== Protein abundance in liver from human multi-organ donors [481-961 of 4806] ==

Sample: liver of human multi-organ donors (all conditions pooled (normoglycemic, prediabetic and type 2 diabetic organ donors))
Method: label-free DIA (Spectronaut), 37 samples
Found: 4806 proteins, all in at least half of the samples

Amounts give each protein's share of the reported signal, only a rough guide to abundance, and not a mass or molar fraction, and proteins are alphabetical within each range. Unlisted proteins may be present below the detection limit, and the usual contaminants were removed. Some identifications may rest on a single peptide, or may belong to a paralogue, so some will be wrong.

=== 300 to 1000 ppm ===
symbol	accession	description
AADAC	P22760	Arylacetamide deacetylase
AGMAT	Q9BSE5	Guanidino acid hydrolase, mitochondrial
ARHGDIB	P52566	Rho GDP-dissociation inhibitor 2
ATP5F1D	P30049	ATP synthase F(1) complex subunit delta, mitochondrial
BST2	Q10589	Bone marrow stromal antigen 2
C3	P01024	Complement C3
CAPZA2	P47755	F-actin-capping protein subunit alpha-2
DMGDH	Q9UI17	Dimethylglycine dehydrogenase, mitochondrial
EBP	Q15125	3-beta-hydroxysteroid-Delta(8),Delta(7)-isomerase
EEF1B2	P24534	Elongation factor 1-beta
H1-0	P07305	Histone H1.0
HNRNPD	Q14103	Heterogeneous nuclear ribonucleoprotein D0
HSP90AB2P	Q58FF8	Putative heat shock protein HSP 90-beta 2
ITPR1	Q14643	Inositol 1,4,5-trisphosphate-gated calcium channel ITPR1
IVD	P26440	Isovaleryl-CoA dehydrogenase, mitochondrial
LMAN1	P49257	Protein ERGIC-53
LRRC59	Q96AG4	Leucine-rich repeat-containing protein 59
LTF	P02788	Lactotransferrin
NDUFS1	P28331	NADH-ubiquinone oxidoreductase 75 kDa subunit, mitochondrial
PKM	P14618	Pyruvate kinase PKM
PSMA3	P25788	Proteasome subunit alpha type-3
PSMB1	P20618	Proteasome subunit beta type-1
RAB11B	Q15907	Ras-related protein Rab-11B
RASA3	Q14644	Ras GTPase-activating protein 3
RASA4B/RASA4	C9J798	Ras GTPase-activating protein 4B
RHOA	P61586	Transforming protein RhoA
RPL10	P27635	Large ribosomal subunit protein uL16
RPL38	P63173	Large ribosomal subunit protein eL38
RPS11	P62280	Small ribosomal subunit protein uS17
RPS2	P15880	Small ribosomal subunit protein uS5
RPS23	P62266	Small ribosomal subunit protein uS12
RPS27	P42677	Small ribosomal subunit protein eS27
SIGMAR1	Q99720	Sigma non-opioid intracellular receptor 1
SLC20A2	Q08357	Sodium-dependent phosphate transporter 2
SLC27A5	Q9Y2P5	Long-chain fatty acid transport protein 5
SPTBN1	Q01082	Spectrin beta chain, non-erythrocytic 1
TMSB10	P63313	Thymosin beta-10
TUFM	P49411	Elongation factor Tu, mitochondrial
UQCRC2	P22695	Cytochrome b-c1 complex subunit 2, mitochondrial

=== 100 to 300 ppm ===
gene	accession	name
A0A0B4J269	A0A0B4J269	Melanocyte-stimulating hormone receptor
AASS	Q9UDR5	Alpha-aminoadipic semialdehyde synthase, mitochondrial
ACAD11	Q709F0	Acyl-CoA dehydrogenase family member 11
ACOX1	Q15067	Peroxisomal acyl-coenzyme A oxidase 1
ACOX2	Q99424	Peroxisomal acyl-coenzyme A oxidase 2
ACP1	P24666	Low molecular weight phosphotyrosine protein phosphatase
ACSL5	Q9ULC5	Long-chain-fatty-acid--CoA ligase 5
ACSM2A	Q08AH3	Acyl-coenzyme A synthetase ACSM2A, mitochondrial
ACSS3	Q9H6R3	Acyl-CoA synthetase short-chain family member 3, mitochondrial
ACTR3	P61158	Actin-related protein 3
ADK	P55263	Adenosine kinase
AGPAT4	Q9NRZ5	1-acyl-sn-glycerol-3-phosphate acyltransferase delta
AGXT2	Q9BYV1	Alanine--glyoxylate aminotransferase 2, mitochondrial
AK1	P00568	Adenylate kinase isoenzyme 1
AKR1C3	P42330	Aldo-keto reductase family 1 member C3
AKR7A2	O43488	Aflatoxin B1 aldehyde reductase member 2
AKR7A3	O95154	Aldo-keto reductase family 7 member A3
ALAD	P13716	Delta-aminolevulinic acid dehydratase
ALDH7A1	P49419	Alpha-aminoadipic semialdehyde dehydrogenase
AMDHD1	Q96NU7	Probable imidazolonepropionase
ANP32A	P39687	Acidic leucine-rich nuclear phosphoprotein 32 family member A
ANPEP	P15144	Aminopeptidase N
ANXA1	P04083	Annexin A1
ANXA7	P20073	Annexin A7
AP2S1	P53680	AP-2 complex subunit sigma
APEH	P13798	Acylamino-acid-releasing enzyme
APEX1	P27695	DNA repair nuclease/redox regulator APEX1
APOA1	P02647	Apolipoprotein A-I
APOC3	P02656	Apolipoprotein C-III
APOD	P05090	Apolipoprotein D
APOE	P02649	Apolipoprotein E
ARCN1	P48444	Coatomer subunit delta
ARF4	P18085	ADP-ribosylation factor 4
ARF6	P62330	ADP-ribosylation factor 6
ARHGDIA	P52565	Rho GDP-dissociation inhibitor 1
ARPC1B	O15143	Actin-related protein 2/3 complex subunit 1B
ARPC2	O15144	Actin-related protein 2/3 complex subunit 2
ARPC3	O15145	Actin-related protein 2/3 complex subunit 3
ARPC4	P59998	Actin-related protein 2/3 complex subunit 4
ARPC5	O15511	Actin-related protein 2/3 complex subunit 5
ASAH1	Q13510	Acid ceramidase
ASGR1	P07306	Asialoglycoprotein receptor 1
ASGR2	P07307	Asialoglycoprotein receptor 2
ASPH	Q12797	Aspartyl/asparaginyl beta-hydroxylase
ATP1A1	P05023	Sodium/potassium-transporting ATPase subunit alpha-1
ATP1B1	P05026	Sodium/potassium-transporting ATPase subunit beta-1
ATP2A2	P16615	Sarcoplasmic/endoplasmic reticulum calcium ATPase 2
ATP5ME	P56385	ATP synthase F(0) complex subunit e, mitochondrial
ATP5PB	P24539	ATP synthase peripheral stalk subunit b, mitochondrial
ATP5PF	P18859	ATP synthase peripheral stalk subunit F6, mitochondrial
AUH	Q13825	Methylglutaconyl-CoA hydratase, mitochondrial
AZU1	P20160	Azurocidin
B2M	P61769	Beta-2-microglobulin
B4DLN1	B4DLN1	cDNA FLJ60124, highly similar to Mitochondrial dicarboxylate carrier
BANF1	O75531	Barrier-to-autointegration factor
BCAP31	P51572	B-cell receptor-associated protein 31
BCAR3	O75815	Breast cancer anti-estrogen resistance protein 3
BCKDHB	P21953	2-oxoisovalerate dehydrogenase subunit beta, mitochondrial
BDH2	Q9BUT1	Dehydrogenase/reductase SDR family member 6
BGN	P21810	Biglycan
BPHL	Q86WA6	Serine hydrolase BPHL
BSG	P35613	Basigin
C4A	P0C0L4	Complement C4-A
C8orf82	Q6P1X6	UPF0598 protein C8orf82
CA1	P00915	Carbonic anhydrase 1
CALU	O43852	Calumenin
CAP1	Q01518	Adenylyl cyclase-associated protein 1
CAP2	P40123	Adenylyl cyclase-associated protein 2
CAPN1	P07384	Calpain-1 catalytic subunit
CAPNS1	P04632	Calpain small subunit 1
CARHSP1	Q9Y2V2	Calcium-regulated heat-stable protein 1
CAV1	Q03135	Caveolin-1
CBR4	Q8N4T8	3-oxoacyl-[acyl-carrier-protein] reductase
CBS	P35520	Cystathionine beta-synthase
CCDC158	Q5M9N0	Coiled-coil domain-containing protein 158
CCDC90B	Q9GZT6	Coiled-coil domain-containing protein 90B, mitochondrial
CCNL1	Q9UK58	Cyclin-L1
CCT3	P49368	T-complex protein 1 subunit gamma
CCT4	P50991	T-complex protein 1 subunit delta
CCT6A	P40227	T-complex protein 1 subunit zeta
CCT8	P50990	T-complex protein 1 subunit theta
CD63	P08962	CD63 antigen
CD68	P34810	Macrosialin
CD81	P60033	CD81 antigen
CDC42	P60953	Cell division control protein 42 homolog
CDO1	Q16878	Cysteine dioxygenase type 1
CFL2	Q9Y281	Cofilin-2
CISD1	Q9NZ45	CDGSH iron-sulfur domain-containing protein 1
CISD2	Q8N5K1	CDGSH iron-sulfur domain-containing protein 2
CLIC1	O00299	Chloride intracellular channel protein 1
CLIC4	Q9Y696	Chloride intracellular channel protein 4
CLSTN1	O94985	Calsyntenin-1
CLTA	P09496	Clathrin light chain A
CLU	P10909	Clusterin
CNDP2	Q96KP4	Cytosolic non-specific dipeptidase
CNPY2	Q9Y2B0	Protein canopy homolog 2
COL14A1	Q05707	Collagen alpha-1(XIV) chain
COL18A1	P39060	Collagen alpha-1(XVIII) chain
COL1A1	P02452	Collagen alpha-1(I) chain
COL6A1	P12109	Collagen alpha-1(VI) chain
COMT	P21964	Catechol O-methyltransferase
COPA	P53621	Coatomer subunit alpha
COPB1	P53618	Coatomer subunit beta
COPB2	P35606	Coatomer subunit beta'
COPG1	Q9Y678	Coatomer subunit gamma-1
COTL1	Q14019	Coactosin-like protein
CPNE3	O75131	Copine-3
CPPED1	Q9BRF8	Serine/threonine-protein phosphatase CPPED1
CPT2	P23786	Carnitine O-palmitoyltransferase 2, mitochondrial
CRAT	P43155	Carnitine O-acetyltransferase
CS	O75390	Citrate synthase, mitochondrial
CTH	P32929	Cystathionine gamma-lyase
CTSG	P08311	Cathepsin G
CTSL	P07711	Procathepsin L
CUX1	P39880	Homeobox protein cut-like 1
CYB5B	O43169	Cytochrome b5 type B
CYB5R2	Q6BCY4	NADH-cytochrome b5 reductase 2
CYC1	P08574	Cytochrome c1, heme protein, mitochondrial
CYCS	P99999	Cytochrome c
CYP1A2	P05177	Cytochrome P450 1A2
CYP2A6	P11509	Cytochrome P450 2A6
CYP4F3	Q08477	Cytochrome P450 4F3
CYP8B1	Q9UNU6	7-alpha-hydroxycholest-4-en-3-one 12-alpha-hydroxylase
DAO	P14920	D-amino-acid oxidase
DARS1	P14868	Aspartate--tRNA ligase, cytoplasmic
DBT	P11182	Lipoamide acyltransferase component of branched-chain alpha-keto acid dehydrogenase complex, mitochondrial
DDAH1	O94760	N(G),N(G)-dimethylarginine dimethylaminohydrolase 1
DDX39B	Q13838	Spliceosome RNA helicase DDX39B
DECR2	Q9NUI1	Peroxisomal 2,4-dienoyl-CoA reductase [(3E)-enoyl-CoA-producing]
DHCR7	Q9UBM7	7-dehydrocholesterol reductase
DHRS1	Q96LJ7	Dehydrogenase/reductase SDR family member 1
DHRS4	Q9BTZ2	Dehydrogenase/reductase SDR family member 4
DHRS7	Q9Y394	Dehydrogenase/reductase SDR family member 7
DHX9	Q08211	ATP-dependent RNA helicase A
DLST	P36957	Dihydrolipoyllysine-residue succinyltransferase component of 2-oxoglutarate dehydrogenase complex, mitochondrial
DMD	P11532	Dystrophin
DMPK	Q09013	Myotonin-protein kinase
DNPH1	O43598	5-hydroxymethyl-dUMP N-hydrolase
DPYSL2	A0A1C7CYX9	Isoform of Q16555, Dihydropyrimidinase-related protein 2
DST	Q03001	Dystonin
DYNC2H1	Q8NCM8	Cytoplasmic dynein 2 heavy chain 1
DYNLL2	Q96FJ2	Dynein light chain 2, cytoplasmic
ECHDC3	Q96DC8	Enoyl-CoA hydratase domain-containing protein 3, mitochondrial
ECSIT	Q9BQ95	Evolutionarily conserved signaling intermediate in Toll pathway, mitochondrial
EHD1	Q9H4M9	EH domain-containing protein 1
EIF4A1	P60842	Eukaryotic initiation factor 4A-I
EIF4G3	O43432	Eukaryotic translation initiation factor 4 gamma 3
EIF6	P56537	Eukaryotic translation initiation factor 6
EML4	Q9HC35	Echinoderm microtubule-associated protein-like 4
EMSY	Q7Z589	BRCA2-interacting transcriptional repressor EMSY
ENTPD5	O75356	Nucleoside diphosphate phosphatase ENTPD5
ERGIC1	Q969X5	Endoplasmic reticulum-Golgi intermediate compartment protein 1
ERO1A	Q96HE7	ERO1-like protein alpha
ERP29	P30040	Endoplasmic reticulum resident protein 29
ERP44	Q9BS26	Endoplasmic reticulum resident protein 44
ETHE1	O95571	Persulfide dioxygenase ETHE1, mitochondrial
FAHD2A	Q96GK7	Oxaloacetate tautomerase FAHD2A, mitochondrial
FAU	P62861	Ubiquitin-like FUBI-ribosomal protein eS30 fusion protein
FBLL1	A6NHQ2	RNA 2'-O-methyltransferase FBLL1
FBXO38	Q6PIJ6	F-box only protein 38
FDPS	P14324	Farnesyl pyrophosphate synthase
FDX1	P10109	Adrenodoxin, mitochondrial
FIS1	Q9Y3D6	Mitochondrial fission 1 protein
FKBP1A	P62942	Peptidyl-prolyl cis-trans isomerase FKBP1A
FLNC	Q14315	Filamin-C
FN1	P02751	Fibronectin
FTH1	P02794	Ferritin heavy chain
FUS	P35637	RNA-binding protein FUS
GAA	P10253	Lysosomal alpha-glucosidase
GALE	Q14376	UDP-glucose 4-epimerase
GATD3	P0DPI2	Glutamine amidotransferase-like class 1 domain-containing protein 3, mitochondrial
GBE1	Q04446	1,4-alpha-glucan-branching enzyme
GCDH	Q92947	Glutaryl-CoA dehydrogenase, mitochondrial
GFPT1	Q06210	Glutamine--fructose-6-phosphate aminotransferase [isomerizing] 1
GGH	Q92820	Gamma-glutamyl hydrolase
GLUL	P15104	Glutamine synthetase
GNAI2	P04899	Guanine nucleotide-binding protein G(i) subunit alpha-2
GNAO1	P09471	Guanine nucleotide-binding protein G(o) subunit alpha
GNB1	P62873	Guanine nucleotide-binding protein G(I)/G(S)/G(T) subunit beta-1
GPD1L	Q8N335	Glycerol-3-phosphate dehydrogenase 1-like protein
GPT	P24298	Alanine aminotransferase 1
GSR	P00390	Glutathione reductase, mitochondrial
GSTK1	Q9Y2Q3	Glutathione S-transferase kappa 1
GSTM1	P09488	Glutathione S-transferase Mu 1
GSTT1	P30711	Glutathione S-transferase theta-1
GYS2	P54840	Glycogen [starch] synthase, liver
H0YIV9	H0YIV9	Glutamyl-tRNA(Gln) amidotransferase subunit C, mitochondrial
H1-5	P16401	Histone H1.5
H2BC20P/H2BC19P	Q6DN03	Putative histone H2B type 2-C
H3-3A	P84243	Histone H3.3
H3BN98	H3BN98	40S ribosomal protein S15a
HDHD3	Q9BSH5	Haloacid dehalogenase-like hydrolase domain-containing protein 3
HDLBP	A0A024R4E5	Isoform of Q00341, High density lipoprotein binding protein (Vigilin), isoform CRA_a
HEBP1	Q9NRV9	Heme-binding protein 1
HINT1	P49773	Adenosine 5'-monophosphoramidase HINT1
HINT2	Q9BX68	Adenosine 5'-monophosphoramidase HINT2
HLA-A	P04439	HLA class I histocompatibility antigen, A alpha chain
HLA-C	P10321	HLA class I histocompatibility antigen, C alpha chain
HM13	Q8TCT9	Signal peptide peptidase
HMGB2	P26583	High mobility group protein B2
HNMT	P50135	Histamine N-methyltransferase
HNRNPAB	Q99729	Heterogeneous nuclear ribonucleoprotein A/B
HNRNPC	P07910	Heterogeneous nuclear ribonucleoproteins C1/C2
HNRNPF	P52597	Heterogeneous nuclear ribonucleoprotein F
HNRNPL	P14866	Heterogeneous nuclear ribonucleoprotein L
HNRNPM	P52272	Heterogeneous nuclear ribonucleoprotein M
HNRNPR	O43390	Heterogeneous nuclear ribonucleoprotein R
HOGA1	Q86XE5	4-hydroxy-2-oxoglutarate aldolase, mitochondrial
HPS5	Q9UPZ3	BLOC-2 complex member HPS5
HPX	P02790	Hemopexin
HSD17B11	Q8NBQ5	Estradiol 17-beta-dehydrogenase 11
HSD17B2	P37059	17-beta-hydroxysteroid dehydrogenase type 2
HSDL2	Q6YN16	Hydroxysteroid dehydrogenase-like protein 2
IGHA1	P01876	Immunoglobulin heavy constant alpha 1
IGHG1	P01857	Immunoglobulin heavy constant gamma 1
IGHG2	P01859	Immunoglobulin heavy constant gamma 2
IGKC	P01834	Immunoglobulin kappa constant
IREB2	P48200	Iron-responsive element-binding protein 2
ISOC1	Q96CN7	Isochorismatase domain-containing protein 1
ISOC2	Q96AB3	Isochorismatase domain-containing protein 2
ITGB1	P05556	Integrin beta-1
J3KR12	J3KR12	Uncharacterized protein
KPNB1	Q14974	Importin subunit beta-1
LAMP1	P11279	Lysosome-associated membrane glycoprotein 1
LDHD	Q86WU2	Probable D-lactate dehydrogenase, mitochondrial
LGALS4	P56470	Galectin-4
LHPP	Q9H008	Phospholysine phosphohistidine inorganic pyrophosphate phosphatase
LMNB1	P20700	Lamin-B1
LMNB2	Q03252	Lamin-B2
LRPPRC	P42704	Leucine-rich PPR motif-containing protein, mitochondrial
LSS	P48449	Lanosterol synthase
LUM	P51884	Lumican
LYPLA1	O75608	Acyl-protein thioesterase 1
LYZ	P61626	Lysozyme C
MACROH2A1	O75367	Core histone macro-H2A.1
MAT2A	P31153	S-adenosylmethionine synthase isoform type-2
MBL2	P11226	Mannose-binding protein C
MCCC2	Q9HCC0	Methylcrotonoyl-CoA carboxylase beta chain, mitochondrial
MESD	Q14696	LRP chaperone MESD
MGST2	Q99735	Microsomal glutathione S-transferase 2
MLEC	Q14165	Malectin
MLKL	Q8NB16	Mixed lineage kinase domain-like protein
MMAB	Q96EY8	Corrinoid adenosyltransferase MMAB
MMUT	P22033	Methylmalonyl-CoA mutase, mitochondrial
MOGS	Q13724	Mannosyl-oligosaccharide glucosidase
MSH2	P43246	DNA mismatch repair protein Msh2
MT-ATP8	P03928	ATP synthase F(0) complex subunit 8
MYBL2	P10244	Myb-related protein B
MYH14	Q7Z406	Myosin-14
MYL9	P24844	Myosin regulatory light polypeptide 9
MYO1B	O43795	Unconventional myosin-Ib
NACA	E9PAV3	Nascent polypeptide-associated complex subunit alpha, muscle-specific form
NAPA	P54920	Alpha-soluble NSF attachment protein
NAPRT	Q6XQN6	Nicotinate phosphoribosyltransferase
NCALD	P61601	Neurocalcin-delta
NCL	P19338	Nucleolin
NDRG2	Q9UN36	Protein NDRG2
NDUFA7	O95182	NADH dehydrogenase [ubiquinone] 1 alpha subcomplex subunit 7
NDUFB10	O96000	NADH dehydrogenase [ubiquinone] 1 beta subcomplex subunit 10
NDUFB4	O95168	NADH dehydrogenase [ubiquinone] 1 beta subcomplex subunit 4
NDUFB6	O95139	NADH dehydrogenase [ubiquinone] 1 beta subcomplex subunit 6
NDUFS2	O75306	NADH dehydrogenase [ubiquinone] iron-sulfur protein 2, mitochondrial
NDUFS3	O75489	NADH dehydrogenase [ubiquinone] iron-sulfur protein 3, mitochondrial
NEBL	O76041	Nebulette
NF1	P21359	Neurofibromin
NGRN	Q9NPE2	Neugrin
NNT	Q13423	NAD(P) transhydrogenase, mitochondrial
NOTCH3	Q9UM47	Neurogenic locus notch homolog protein 3
NQO2	P16083	Ribosyldihydronicotinamide dehydrogenase [quinone]
OBSL1	O75147	Obscurin-like protein 1
OCIAD1	Q9NX40	OCIA domain-containing protein 1
OSTC	Q9NRP0	Oligosaccharyltransferase complex subunit OSTC
PAH	P00439	Phenylalanine-4-hydroxylase
PAICS	P22234	Bifunctional phosphoribosylaminoimidazole carboxylase/phosphoribosylaminoimidazole succinocarboxamide synthetase
PCBP2	Q15366	Poly(rC)-binding protein 2
PCCA	P05165	Propionyl-CoA carboxylase alpha chain, mitochondrial
PCGF6	Q9BYE7	Polycomb group RING finger protein 6
PCYOX1	Q9UHG3	Prenylcysteine oxidase 1
PCYT2	Q99447	Ethanolamine-phosphate cytidylyltransferase
PDE2A	O00408	cGMP-dependent 3',5'-cyclic phosphodiesterase
PDHA1	P08559	Pyruvate dehydrogenase E1 component subunit alpha, somatic form, mitochondrial
PDIA5	Q14554	Protein disulfide-isomerase A5
PDLIM1	O00151	PDZ and LIM domain protein 1
PDLIM5	Q96HC4	PDZ and LIM domain protein 5
PECR	Q9BY49	Peroxisomal trans-2-enoyl-CoA reductase
PEPD	P12955	Xaa-Pro dipeptidase
PFKL	P17858	ATP-dependent 6-phosphofructokinase, liver type
PIPOX	Q9P0Z9	Peroxisomal sarcosine oxidase
PLEC	Q15149	Plectin
PNP	P00491	Purine nucleoside phosphorylase
PON1	P27169	Serum paraoxonase/arylesterase 1
PON3	Q15166	Serum paraoxonase/lactonase 3
PPA2	Q9H2U2	Inorganic pyrophosphatase 2, mitochondrial
PPIF	P30405	Peptidyl-prolyl cis-trans isomerase F, mitochondrial
PPP1CA	P62136	Serine/threonine-protein phosphatase PP1-alpha catalytic subunit
PPP2CB	P62714	Serine/threonine-protein phosphatase 2A catalytic subunit beta isoform
PPP2R1A	P30153	Serine/threonine-protein phosphatase 2A 65 kDa regulatory subunit A alpha isoform
PRKCSH	P14314	Glucosidase 2 subunit beta
PRTN3	P24158	Myeloblastin
PRX	Q9BXM0	Periaxin
PSMA1	P25786	Proteasome subunit alpha type-1
PSMA4	P25789	Proteasome subunit alpha type-4
PSMA5	P28066	Proteasome subunit alpha type-5
PSMA6	P60900	Proteasome subunit alpha type-6
PSMA7	O14818	Proteasome subunit alpha type-7
PSMB2	P49721	Proteasome subunit beta type-2
PSMB4	P28070	Proteasome subunit beta type-4
PSMB6	P28072	Proteasome subunit beta type-6
PSMB7	Q99436	Proteasome subunit beta type-7
PSMC1	P62191	26S proteasome regulatory subunit 4
PSMC2	P35998	26S proteasome regulatory subunit 7
PSME2	Q9UL46	Proteasome activator complex subunit 2
PTBP1	P26599	Polypyrimidine tract-binding protein 1
PTGES3	Q15185	Prostaglandin E synthase 3
PXMP2	Q9NR77	Peroxisomal membrane protein 2
PXN	P49023	Paxillin
RAB10	P61026	Ras-related protein Rab-10
RAB5C	P51148	Ras-related protein Rab-5C
RAC1	P63000	Ras-related C3 botulinum toxin substrate 1
RAC2	P15153	Ras-related C3 botulinum toxin substrate 2
RAD23B	P54727	UV excision repair protein RAD23 homolog B
RAN	P62826	GTP-binding nuclear protein Ran
RAP1B	P61224	Ras-related protein Rap-1b
RBKS	Q9H477	Ribokinase
RCN1	Q15293	Reticulocalbin-1
RGN	Q15493	Regucalcin
RNH1	P13489	Ribonuclease inhibitor
RNPEP	Q9H4A4	Aminopeptidase B
RPL11	P62913	Large ribosomal subunit protein uL5
RPL13A	P40429	Large ribosomal subunit protein uL13
RPL17	P18621	Large ribosomal subunit protein uL22
RPL18	Q07020	Large ribosomal subunit protein eL18
RPL18A	Q02543	Large ribosomal subunit protein eL20
RPL21	P46778	Large ribosomal subunit protein eL21
RPL23	P62829	Large ribosomal subunit protein uL14
RPL23A	P62750	Large ribosomal subunit protein uL23
RPL27	P61353	Large ribosomal subunit protein eL27
RPL28	P46779	Large ribosomal subunit protein eL28
RPL29	P47914	Large ribosomal subunit protein eL29
RPL3	P39023	Large ribosomal subunit protein uL3
RPL30	P62888	Large ribosomal subunit protein eL30
RPL32	P62910	Large ribosomal subunit protein eL32
RPL35	P42766	Large ribosomal subunit protein uL29
RPL35A	P18077	Large ribosomal subunit protein eL33
RPL36A	J3KQN4	Isoform of P83881, 60S ribosomal protein L36a
RPLP1	P05386	Large ribosomal subunit protein P1
RPLP2	P05387	Large ribosomal subunit protein P2
RPN2	P04844	Dolichyl-diphosphooligosaccharide--protein glycosyltransferase subunit 2
RPS10-NUDT3	A0A1W2PQS6	RPS10-NUDT3 readthrough
RPS15A	P62244	Small ribosomal subunit protein uS8
RPS17	P08708	Small ribosomal subunit protein eS17
RPS27L	Q71UM5	Ribosomal protein eS27-like
RPS6	P62753	Small ribosomal subunit protein eS6
RPS7	P62081	Small ribosomal subunit protein eS7
RPS8	P62241	Small ribosomal subunit protein eS8
RTN1	Q16799	Reticulon-1
RTN3	O95197	Reticulon-3
SAR1A	Q9NR31	Small COPII coat GTPase SAR1A
SAR1B	Q9Y6B6	Small COPII coat GTPase SAR1B
SARDH	Q9UL12	Sarcosine dehydrogenase, mitochondrial
SARS1	P49591	Serine--tRNA ligase, cytoplasmic
SCARB1	Q8WTV0	Scavenger receptor class B member 1
SDF4	Q9BRK5	45 kDa calcium-binding protein
SDHC	Q99643	Succinate dehydrogenase cytochrome b560 subunit, mitochondrial
SEC11A	P67812	Signal peptidase complex catalytic subunit SEC11A
SEC14L2	O76054	SEC14-like protein 2
SEC22B	O75396	Vesicle-trafficking protein SEC22b
SEC31A	O94979	Protein transport protein Sec31A
SEC61A1	P61619	Protein transport protein Sec61 subunit alpha isoform 1
SEC61B	P60468	Protein transport protein Sec61 subunit beta
SEC61G	P60059	Protein transport protein Sec61 subunit gamma
SEPTIN7	Q16181	Septin-7
SERPINC1	P01008	Antithrombin-III
SERPING1	P05155	Plasma protease C1 inhibitor
SET	Q01105	Protein SET
SFN	P31947	14-3-3 protein sigma
SFPQ	P23246	Splicing factor, proline- and glutamine-rich
SH3BGRL3	Q9H299	SH3 domain-binding glutamic acid-rich-like protein 3
SLC25A1	P53007	Tricarboxylate transport protein, mitochondrial
SLC25A11	Q02978	Mitochondrial 2-oxoglutarate/malate carrier protein
SLC25A13	Q9UJS0	Electrogenic aspartate/glutamate antiporter SLC25A13, mitochondrial
SLC25A4	P12235	ADP/ATP translocase 1
SLC27A2	O14975	Long-chain fatty acid transport protein 2
SLC2A2	P11168	Solute carrier family 2, facilitated glucose transporter member 2
SLC37A4	O43826	Glucose-6-phosphate exchanger SLC37A4
SLC39A14	Q15043	Metal cation symporter ZIP14
SND1	Q7KZF4	Staphylococcal nuclease domain-containing protein 1
SORBS2	O94875	Sorbin and SH3 domain-containing protein 2
SPAG1	Q07617	Sperm-associated antigen 1
SPCS2	Q15005	Signal peptidase complex subunit 2
SPR	P35270	Sepiapterin reductase
SRPRB	Q9Y5M8	Signal recognition particle receptor subunit beta
SRSF1	Q07955	Serine/arginine-rich splicing factor 1
SRSF3	P84103	Serine/arginine-rich splicing factor 3
SSR1	P43307	Translocon-associated protein subunit alpha
SSR4	P51571	Translocon-associated protein subunit delta
STEAP3	Q658P3	Metalloreductase STEAP3
STIP1	P31948	Stress-induced-phosphoprotein 1
SUN1	O94901	SUN domain-containing protein 1
SYNCRIP	O60506	Heterogeneous nuclear ribonucleoprotein Q
SYPL1	Q16563	Synaptophysin-like protein 1
TAGLN2	P37802	Transgelin-2
TCP1	P17987	T-complex protein 1 subunit alpha
TDRD7	Q8NHU6	Tudor domain-containing protein 7
TF	P02787	Serotransferrin
TFG	Q92734	Protein TFG
TIMM8A	O60220	Mitochondrial import inner membrane translocase subunit Tim8 A
TLN1	Q9Y490	Talin-1
TMED2	Q15363	Transmembrane emp24 domain-containing protein 2
TMED9	Q9BVK6	Transmembrane emp24 domain-containing protein 9
TMT1A	Q9H8H3	Thiol S-methyltransferase TMT1A
TMT1B	Q6UX53	Thiol S-methyltransferase TMT1B
TOMM20	Q15388	Mitochondrial import receptor subunit TOM20 homolog
TPM1	P09493	Tropomyosin alpha-1 chain
TPM3	P06753	Tropomyosin alpha-3 chain
TPSB2/TPSAB1	P20231	Tryptase beta-2
TRPM1	A0A0G2JMJ5	Isoform of Q7Z4N2, Transient receptor potential cation channel subfamily M member 1
TTC33	Q6PID6	Tetratricopeptide repeat protein 33
TTC36	A6NLP5	Tetratricopeptide repeat protein 36
TTC38	Q5R3I4	Tetratricopeptide repeat protein 38
TUBA3C	Q13748	Tubulin alpha-3C/D chain
TUBB2A	Q13885	Tubulin beta-2A chain
TXNDC17	Q9BRA2	Thioredoxin domain-containing protein 17
TYMP	P19971	Thymidine phosphorylase
UBA1	P22314	Ubiquitin-like modifier-activating enzyme 1
UBE2V1	Q13404	Ubiquitin-conjugating enzyme E2 variant 1
UGT1A1	P22309	UDP-glucuronosyltransferase 1A1
UGT1A4	P22310	UDP-glucuronosyltransferase 1A4
UGT1A6	P19224	UDP-glucuronosyltransferase 1A6
UGT2B10	P36537	UDP-glucuronosyltransferase 2B10
UNC13D	Q70J99	Protein unc-13 homolog D
UQCRQ	O14949	Cytochrome b-c1 complex subunit 8
UROC1	Q96N76	Urocanate hydratase
VAPA	Q9P0L0	Vesicle-associated membrane protein-associated protein A
VAT1	Q99536	Synaptic vesicle membrane protein VAT-1 homolog
VCL	P18206	Vinculin
VDAC2	P45880	Non-selective voltage-gated ion channel VDAC2
WDR1	O75083	WD repeat-containing protein 1
XRCC6	P12956	X-ray repair cross-complementing protein 6
YBX1	P67809	Y-box-binding protein 1
YWHAG	P61981	14-3-3 protein gamma
ZNF462	Q96JM2	Zinc finger protein 462